# NADK NAD kinase in Homo sapiens

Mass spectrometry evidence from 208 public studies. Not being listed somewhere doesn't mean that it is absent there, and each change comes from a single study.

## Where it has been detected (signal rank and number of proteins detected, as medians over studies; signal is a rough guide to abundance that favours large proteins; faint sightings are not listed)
* H460 cells: #880 of 6500 (1 study)
* neutrophils: #610 of 3100 (4 studies, 530 to 990)
* intermediate monocytes: #810 of 4100 (1 study)
* blood neutrophils: #870 of 3800 (9 studies, middle half 530 to 910)
* drain fluid: #550 of 1500 (1 study)
* sputum: #740 of 2600 (1 study)
* circulating osteoprogenitor cells: #830 of 2900 (1 study)
* low-density neutrophils: #1000 of 3200 (1 study)
* NB4 cells: #1400 of 3800 (1 study)
* monocyte-derived macrophages: #1500 of 4300 (7 studies, 1100 to 2400)
* surgical drain fluid: #990 of 1700 (1 study)
* macrophages: #1500 of 3600 (2 studies, 1100 to 1900)
* iPSC-derived macrophages: #1800 of 5300 (3 studies, 1700 to 3900)
* pleura: #2000 of 5500 (1 study)
* vertebra: #2200 of 5700 (1 study)
* gingival crevicular fluid (Homo sapiens with microbial community): #1500 of 2500 (1 study)
* microglia: #2600 of 7200 (1 study)
* iPSC-derived microglia: #2200 of 5000 (2 studies, 1500 to 3000)
* OCI cells: #1600 of 2600 (1 study)
* bronchoalveolar lavage fluid: #2200 of 4600 (1 study)
* monocytes: #1800 of 3000 (3 studies, 1200 to 1800)
* colon: #2300 of 4800 (1 study)
* peripheral blood mononuclear cells: #2700 of 6300 (3 studies, 2600 to 3400)
* skull: #2500 of 5100 (1 study)
* pelvis: #2600 of 5400 (1 study)
* Panc 10.05 cells: #2700 of 5500 (1 study)
* JeKo-1 cells: #2700 of 5500 (1 study)
* differentiated neural progenitor cells: #2900 of 5900 (1 study)
* THP-1 cells (Homo sapiens with Mycobacterium marinum): #2100 of 3100 (1 study)
* AML blasts: #2900 of 5800 (2 studies, 2700 to 3200)
* bone marrow plasma cells: #3100 of 5900 (1 study)
* HMy2.C1R cells: #3600 of 7700 (1 study)
* tonsil: #3000 of 5000 (1 study)
* HepG2 cells: #3900 of 8200 (3 studies, 3700 to 4000)
* A549 cells: #3900 of 8000 (2 studies, 2300 to 5600)
* pelvis bone marrow: #3300 of 5500 (1 study)
* MFM223 and MDA-MB-231 cells: #3800 of 6900 (1 study)
* peripheral blood AML blasts: #3400 of 5500 (1 study)
* 22Rv1 cells: #3200 of 5100 (1 study)
* HCT116 cells: #4200 of 8700 (3 studies, 4000 to 5300)
* SK-MEL-28 cells: #4800 of 11000 (1 study)
* Mono-Mac-6 cells: #3600 of 6000 (1 study)
* liver metastasis: #3900 of 7000 (1 study)
* THP-1 macrophages: #3300 of 5200 (2 studies, 3300 to 3400)
* MD55A3 cells: #4100 of 7700 (1 study)
* IMR-90 cells: #4000 of 7500 (1 study)
* lung tumor: #3800 of 6600 (2 studies, 3600 to 4100)
* peripheral blood leukemia cells: #3500 of 5600 (2 studies, 3500 to 3600)
* trophectoderm-like cells: #4400 of 8600 (1 study)
* LM3 cells: #3500 of 5300 (1 study)
* ML-2 cells: #3700 of 5800 (1 study)
* Ishikawa cells: #4100 of 6800 (1 study)
* K562 cells: #4000 of 6500 (6 studies, 2000 to 5600)
* embryonic stem cells: #4200 of 7200 (3 studies, 2400 to 4900)
* soleus muscle: #3800 of 5800 (1 study)
* HEK293 cells: #4700 of 8800 (8 studies, middle half 4300 to 5000)
* mobilized peripheral blood CD34+ cells: #4600 of 8300 (1 study)
* THP-1 cells: #3700 of 5300 (4 studies, 2600 to 4400)
* CD34+ hematopoietic stem/progenitor cells: #4200 of 7000 (1 study)
* MM.1S cells: #4300 of 6900 (4 studies, 2400 to 5000)
* Merkel cell carcinoma xenograft tumor (Homo sapiens with Mus musculus): #5300 of 11000 (1 study)
* LS174T cells: #4000 of 6000 (1 study)
* 1321N1 cells: #5400 of 11000 (1 study)
* embryoid bodies: #5100 of 9500 (1 study)
* LS180 cells: #5500 of 11000 (1 study)
* HAP1 cells: #4500 of 7400 (6 studies, 3100 to 5000)
* KM12SM cells: #4300 of 6700 (1 study)
* foreskin fibroblasts: #5000 of 9000 (1 study)
* mesenchymal stem cells: #4200 of 6300 (1 study)
* T-REx-293 cells: #5000 of 8900 (1 study)
* MV4-11 cells: #4600 of 7400 (3 studies, 4200 to 6300)
* AML cells: #4200 of 6300 (2 studies, 4200 to 4300)
* head and neck squamous cell carcinoma tumor: #5200 of 9200 (1 study)
* HEK293T cells: #4700 of 7400 (3 studies, 4400 to 5900)
* MDA-MB-468 cells: #5700 of 11000 (1 study)
* dermal microvascular endothelial cells: #4500 of 6700 (2 studies, 4300 to 4700)
* OV81.2 cells: #4700 of 7200 (1 study)
* leukemic stem/progenitor cells: #4900 of 7800 (1 study)
* cultured breast cell line: #4600 of 6900 (1 study)
* induced pluripotent stem cells: #5000 of 7900 (8 studies, middle half 4700 to 5200)
* colorectal tumor: #5600 of 10000 (1 study)
* BT-549 cells: #4800 of 7200 (2 studies, 4600 to 4900)
* Huh7 cells: #5500 of 9500 (2 studies, 5100 to 5900)
* MCF7 cells: #4900 of 7400 (2 studies, 4400 to 5300)
* SW620 cells: #4700 of 6800 (1 study)
* HEK293 Flp-In cells: #5200 of 8400 (1 study)
* MEG-01 cells: #4900 of 7400 (1 study)
* Jurkat cells: #5200 of 8400 (2 studies, 5100 to 5400)
* SUM159PT cells: #4900 of 7200 (1 study)
* iPSC-derived neurons: #5200 of 8100 (3 studies, 3000 to 5800)
* Ramos cells: #4800 of 6800 (1 study)
* placenta barrier model: #4900 of 7200 (1 study)
* cultured cancer cells: #5400 of 8300 (1 study)
* NALM-6 cells: #5400 of 8100 (1 study)
* MDA-MB-231 cells: #5700 of 9300 (5 studies, 3200 to 6000)
* melanoma cells: #5100 of 7400 (1 study)
* LP-1 cells: #5400 of 8100 (1 study)
* SW480 cells: #5500 of 8200 (2 studies, 5400 to 5500)
* OCI-Ly1 cells: #5400 of 7900 (1 study)
* lung: #6000 of 9800 (2 studies)
* Flp-In 293 cells: #5300 of 7700 (1 study)
* lymphoma cell lines: #5900 of 9100 (1 study)
* OPM-2 cells: #5600 of 8100 (1 study)
* SH-SY5Y cells: #5700 of 8400 (1 study)
* aortic endothelial cells: #5900 of 8600 (1 study)
* Flp-In T-REx 293 cells: #5800 of 8300 (1 study)
* PC-3 cells: #6000 of 9000 (1 study)
* ovarian tumor: #6200 of 8900 (1 study)
* D283 Med cells: #6500 of 9600 (1 study)
* iPSC-derived cardiomyocytes: #7500 of 11000 (1 study)

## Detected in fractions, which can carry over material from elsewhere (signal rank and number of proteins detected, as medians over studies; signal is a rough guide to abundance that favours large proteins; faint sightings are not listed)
* neutrophils, cytosol: #430 of 1500 (1 study)

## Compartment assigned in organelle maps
* cytosol: SGBS preadipocytes

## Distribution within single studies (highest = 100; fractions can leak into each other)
* haematopoietic and lymphoid cancer cell lines 100, bone cancer cell lines 67, large intestine cancer cell lines 62, breast cancer cell lines 60, down to thyroid cancer cells 41
* HCC70 cells 100, HCC1187 cells 97, SK-BR-3 cells 88, BT-549 cells 83, down to HCC1569 cells 47
* Kupffer cells 100
* TANOUE cells 100, Kasumi-10 cells 93, 380 cells 88, COG-LL-402h cells 84, down to PF-382 cells 41
* HuH-6 cells 100, HepG2 cells 75, Hep3B cells 64, SNU-182 cells 51, down to PH5CH hepatocytes 25
* Panc 10.05 cells 100, AsPC-1 cells 16, MIA PaCa-2 cells 15, PANC-1 cells 8, down to HPAC cells 6
* Huh-6 cells 100, HepG2 cells 75, Hep3B cells 64, SNU-182 cells 51, down to PH5CM-LTb1 cells 22

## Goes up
* primary B cells isolated from human peripheral blood and cultured; EBV infection (2 days) vs uninfected: 1.8× (n=3)
* high-abundance-protein-depleted serum from adult humans; COVID-19 patients vs healthy controls: 1.4× (n=7)
* primary human CD4 T cells; 100 U interferon-beta vs vehicle at time point 7: 2.3× (n=4)
* adipocytes differentiated in culture from stromal vascular fraction cells of human subcutaneous adipose tissue; rosiglitazone vs solvent control: 1.9× (n=7)
* human HAP1 cells; USP18 knockout vs wild type, both treated with IFN: 2.8× (n=3)
* human HAP1 cells; IFNα2a vs untreated, in USP18 knockout: quantified only in KO + IFN (n=3)
* human induced pluripotent stem cells 201B7 vs human dermal fibroblasts HDF1388 in culture; iPSC 201B7 vs parental dermal fibroblasts: 3× (n=3)
* macrophages differentiated from human induced pluripotent stem cells; IFNγ plus LPS (48 h) vs untreated: 2.9× (n=3)
* macrophages differentiated from human induced pluripotent stem cells; IFNγ plus LPS vs IL-4 (48 h): 3.7× (n=3)
* human jejunal enteroids derived from adult stem cells; basal-out suspension culture vs Matrigel culture, both in differentiation medium for 6 days: 2.3× (n=4)
* in vitro polarized macrophages derived from blood monocytes of healthy donors; M1 polarization (LPS + IFN-gamma) vs M2 polarization (IL-4 + IL-13): 2× (n=3)
* monocyte-derived myeloid cells from healthy human blood donors; CAF-induced MDSC vs immature dendritic cells: 3× (n=3)
* human PaTu-8988T pancreatic cancer cells; 5 uM brequinar (24 h) vs DMSO: 1.3× (n=3)
* human THP-1 monocytic cells; interferon alpha (10 ng/mL, 16 h) vs untreated: 1.6× (n=3)
* PMA-differentiated human THP-1 macrophages; heat-inactivated MVA (12 h) vs mock-infected (12 h): 2.5× (n=2)
* PMA-differentiated human THP-1 macrophages vs human THP-1 cells; PMA-differentiated M0 macrophages vs undifferentiated THP-1 monocytes: 2.7× (n=3)

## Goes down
* patient-derived GNS166 glioma stem cells cultured as adherent neural stem cell cultures; 5 µM FRB44 vs untreated: 2.1× (n=4)
* patient-derived GNS166 glioma stem cells cultured as adherent neural stem cell cultures; 5 µM FRB56 vs untreated: 1.8× (n=4)
* human HCC827 lung adenocarcinoma cells; gefitinib-resistant HCC827/GR vs parental HCC827: quantified only in HCC827 parental (n=3)
* human HCT-116 colon cancer cells; CB039 (24 h) vs DMSO: 1.9× (n=4)
* human HCT-116 colon cancer cells; CB093 (24 h) vs DMSO: 1.6× (n=4)
* human HEK293T cells; chronic heat stress 39 °C for 1 day vs 37 °C, wild type: 3.8× (n=3)
* human HEK293T cells; chronic heat stress 39 °C for 4 days vs 37 °C, wild type: 1.8× (n=3)
* human HEK293T cells; chronic heat stress 39 °C for 1 day vs 37 °C, Hsp90α knockout: 2.4× (n=3)
* human HEK293T cells; chronic heat stress 39 °C for 4 days vs 37 °C, Hsp90α knockout: 2.4× (n=3); this study has 2 more such comparisons
* human HEK293T cells; abasic-modified miR-34a vs negative control siRNA: 1.3× (n=5)
* human hiPSC-derived Ngn2-induced neurons vs human hiPSCs; Ngn2-induced neurons (18 days) vs hiPSCs: 2.6× (n=2)
* H9 human embryonic stem cells differentiating into induced neurons by NGN2 induction; day 1 vs day 0 of neuronal differentiation: 1.4× (n=2)
* H9 human embryonic stem cells differentiating into induced neurons by NGN2 induction; day 4 vs day 0 of neuronal differentiation: 1.7× (n=2)
* H9 human embryonic stem cells differentiating into induced neurons by NGN2 induction; day 6 vs day 0 of neuronal differentiation: 1.7× (n=2)
* H9 human embryonic stem cells differentiating into induced neurons by NGN2 induction; day 8 vs day 0 of neuronal differentiation: 1.7× (n=2); this study has 2 more such comparisons
* human iPSC-derived cells carrying doxycycline-inducible NGN2, cultured feeder-free; day 7 of neuronal induction vs undifferentiated iPSCs: 7.4× (n=3)
* human iPSC-derived cells carrying doxycycline-inducible NGN2, cultured feeder-free; day 14 of neuronal induction vs undifferentiated iPSCs: 5.5× (n=3)
* human induced pluripotent stem cells differentiated into keratinocytes in culture; day 17 of differentiation vs day 0: 1.8× (n=5)
* human KOLF2.1J iPSCs differentiated into neurons in culture; day 7 of neuronal differentiation vs undifferentiated iPSCs: 2.3× (n=5)
* human KOLF2.1J iPSCs differentiated into neurons in culture; day 10 of neuronal differentiation vs undifferentiated iPSCs: 2.7× (n=5)
* human KOLF2.1J iPSCs differentiated into neurons in culture; day 14 of neuronal differentiation vs undifferentiated iPSCs: 4.6× (n=5)
* human KOLF2.1J iPSCs differentiated into neurons in culture; day 21 of neuronal differentiation vs undifferentiated iPSCs: 3.9× (n=5)
* human KOLF2.1J iPSCs differentiated into neurons in culture; day 28 of neuronal differentiation vs undifferentiated iPSCs: 4× (n=5)
* human Ff-I01 iPSCs differentiated into hepatocyte-like cells in 2D culture; day 7 of differentiation vs day 0 iPSCs: 3.5× (n=3)
* human Ff-I01 iPSCs differentiated into hepatocyte-like cells in 2D culture; day 9 of differentiation vs day 0 iPSCs: 3.5× (n=3)
* human Ff-I01 iPSCs differentiated into hepatocyte-like cells in 2D culture; day 11 of differentiation vs day 0 iPSCs: 2.2× (n=3)
* human Ff-I01 iPSCs differentiated into hepatocyte-like cells in 2D culture; day 13 of differentiation vs day 0 iPSCs: 1.9× (n=3)
* human JeKo-1 mantle cell lymphoma cells with CRISPR activation; CTL019 CAR-T cells (3 days) vs no CAR-T cells, non-targeting control: 1.8× (n=3)
* monocyte-derived myeloid cells from healthy human blood donors vs monocytes from healthy human blood donors; M2 macrophages vs monocytes: 2.2× (n=3)
* human macrophages cultured on type I collagen; M2a vs M1 polarization, both in 2D culture: 3× (n=2)
* human NCI-H660 cells; compound T (48 h) vs DMSO: quantified only in H660 DMSO (n=3)
* human PC3 cells; compound T (48 h) vs DMSO: 2× (n=3)
* human PSN1 pancreatic cancer cells; JNJ-64619178 plus indisulam (96 h) vs DMSO: 1.6× (n=8)
* in vitro differentiated human SGBS adipocytes; 10 µM TBBPA vs DMSO (8 days): 3.6× (n=4)
* in vitro differentiated human SGBS adipocytes; 10 µM TCBPA vs DMSO (8 days): 2× (n=4)
* human SKBR3 cells; 10-fold excess cysteine vs complete medium (24 h): 1.8× (n=3)
* human SW620 colorectal adenocarcinoma cells vs human SW480 colorectal adenocarcinoma cells; SW620 vs SW480 cells: 1.5× (n=3)
* human naive pluripotent stem cells differentiated in 2D culture toward trophectoderm; 2% DMSO vs N2B27 medium without DMSO: 1.6×
* human U251 glioblastoma cells under continuous temozolomide treatment; temozolomide for 6 days vs untreated: 1.7× (n=5)
* human VL-17A cells (HepG2 derivative overexpressing alcohol dehydrogenase and CYP2E1); 100 mM ethanol for 48 h vs untreated: 1.8× (n=5)

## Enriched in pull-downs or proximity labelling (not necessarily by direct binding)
* co-immunoprecipitations from human A549-ACE2 cells; anti-SND1 pull-down vs IgG, uninfected cells: 2.5× (n=2)
* co-immunoprecipitations from human A549-ACE2 cells; anti-SND1 pull-down vs IgG, SARS-CoV-2 infected cells: 2.6× (n=2)
* anti-IGF2BP3 or control IgG immunoprecipitates from human HCT116 cells; anti-IGF2BP3 pull-down vs control IgG, DMSO vehicle: quantified only in IGF2BP3 DMSO (n=3)
* anti-IGF2BP3 or control IgG immunoprecipitates from human HCT116 cells; anti-IGF2BP3 pull-down vs control IgG, tunicamycin: quantified only in IGF2BP3 tunicamycin (n=3)
* anti-IGF2BP3 or control IgG immunoprecipitates from human HCT116 cells; anti-IGF2BP3 pull-down with RNase wash vs control IgG, DMSO vehicle: quantified only in IGF2BP3 DMSO RNase (n=3)
* streptavidin pull-downs of biotinylated proteins from human HEK293 cells expressing BioID2 fusions; nsp1-BioID2 pull-down vs BioID2-HA control pull-down: quantified only in nsp1-BioID2 (n=2)
* streptavidin pull-downs from human NB4 promyelocytic leukemia cells differentiated with ATRA for 7 days; BirA-KINDLIN3 vs wild type, both with biotin: quantified only in BirA-KINDLIN3 + biotin (n=3)

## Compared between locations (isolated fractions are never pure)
* archival FFPE triple-negative breast cancer tissue, laser-microdissected cellular neighborhoods; immune-enriched vs tumor-enriched cellular neighborhood: 3.1× higher (n=4)
* Homo sapiens CD4+ T cells; nucleus vs cytosol, resting cells: 2.8× lower (n=3)
* Homo sapiens CD4+ T cells; membrane/organelle fraction vs cytosol, resting cells: 2.2× lower (n=3)
* Homo sapiens; HepG2 cells vs PH5CH hepatocytes: 2.7× higher (n=3)
* Homo sapiens; hiPS cells vs HEK293 cells, both carrying inducible KRAB-dCas9: 5× higher (n=3)
* Homo sapiens; KURAMOCHI vs OVSAHO cells: 3.1× lower (n=6)
* Homo sapiens; monocytes vs CD8+ T cells: quantified only in Monocytes (n=4)

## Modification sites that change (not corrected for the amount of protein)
* S44 phosphorylation (O95544): mononuclear cells from acute myeloid leukemia patient blood, snap-frozen; overnight delay vs direct processing, both snap-frozen: 5.3× higher (n=2)
* S46 phosphorylation (O95544): mononuclear cells from acute myeloid leukemia patient blood, snap-frozen; overnight delay vs direct processing, both snap-frozen: 4× higher (n=2)
* S46 phosphorylation (O95544): human OVCAR5 ovarian cancer cells; cisplatin for 24 h vs untreated, V5-CT45 cells: 2.6× lower (n=4)
* S48 phosphorylation (O95544): human Jurkat T cells; activation for 6 h vs unstimulated: 1.7× lower (n=3)
* S48 phosphorylation (O95544): mononuclear cells from acute myeloid leukemia patient blood, snap-frozen; overnight delay vs direct processing, both snap-frozen: 2.9× higher (n=2)
* S48 phosphorylation (O95544): human PANC-1 pancreatic carcinoma cells; vvDD-IL2 vaccinia virus infection vs mock: 1.5× lower (n=4)
* S48 phosphorylation (O95544): human RPE1 epithelial cells; DYRK1B-SFB overexpression (doxycycline, 36 h) vs DYRK1B control line: 1.3× lower (n=2)
* S48 phosphorylation (O95544): human RPE-1 retinal pigment epithelial cells; DYRK1A(WT)-SFB overexpression vs parental: 1.6× lower (n=4)
* S48 phosphorylation (O95544): human pluripotent stem cells differentiating into cerebral organoids; 4 days vs 0 min of differentiation: 1.3× lower (n=4)
* S48 phosphorylation (O95544): human T24 bladder cancer cells; hypoxia and glucose deprivation vs normoxia and glucose-replete: 2× lower (n=3)
* S50 phosphorylation (O95544): human BL-2 Burkitt lymphoma cells; 30 min anti-IgM stimulation vs unstimulated, both with DMSO solvent: 1.4× lower (n=2)
* S64 phosphorylation (O95544): human BT-474 cells; 10% serum (10 min) vs untreated: 2.7× lower (n=4)
* S64 phosphorylation (O95544): human cardiac myocytes (HCM) in culture; 10% serum (10 min) vs untreated: 1.9× lower (n=4)
* S64 phosphorylation (O95544): human DLD-1 cells; 10% serum (10 min) vs untreated: 2.6× lower (n=4)
* S64 phosphorylation (O95544): human PANC-1 pancreatic carcinoma cells; vvDD-IL2 vaccinia virus infection vs mock: 1.4× lower (n=4)
* S64 phosphorylation (O95544): human RPE1 epithelial cells; DYRK1B-SFB overexpression (doxycycline, 36 h) vs DYRK1B control line: 1.4× higher (n=2)